# Uncharacterized protein YejG (yejG) in Escherichia coli

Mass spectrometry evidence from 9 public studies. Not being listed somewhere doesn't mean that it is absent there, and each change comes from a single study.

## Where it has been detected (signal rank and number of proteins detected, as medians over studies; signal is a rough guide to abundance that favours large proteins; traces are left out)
* cultured cells [#1300 of 2100 (2 studies, 770 to 1800)]
* biofilm [#1600 of 2500 (1 study)]

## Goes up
* ssrA deletion vs wild type, mid-log in LB, in Escherichia coli BW25113 cultures: 1.5x (n=3)
* CP4-57 prophage deletion vs wild type, both with pMW118 vector, in Escherichia coli BW25113 cultures carrying the pMW118 vector: 1.7x (n=3)
* ssrA deletion vs wild type, both with pMW118 vector, in Escherichia coli BW25113 cultures carrying the pMW118 vector: 1.6x (n=3)
* aerobic vs anaerobic growth, wild type, in uropathogenic Escherichia coli CFT073 cells grown in MOPS glucose minimal medium: 8.8x (n=3)

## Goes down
* norvaline added vs no addition, editing-deficient IleRS, in Escherichia coli K-12 cells: quantified only in ed blank (n=4)
* carbon starvation (4 h in M9 salts without carbon) vs exponential growth in LB, in Escherichia coli K-12 cultures grown in LB: 4.3x (n=2)
* exponential phase vs lag phase, in Escherichia coli K-12 DH5α cells grown in M9LB medium: 1.3x (n=3)
* early stationary phase vs exponential phase, in Escherichia coli K-12 DH5α cells grown in M9LB medium: 11x (n=3)
* Resc4 expression vs natural metC expression, in soluble fraction of E. coli delta metC cells grown in minimal medium to stationary phase: 3.1x (n=3)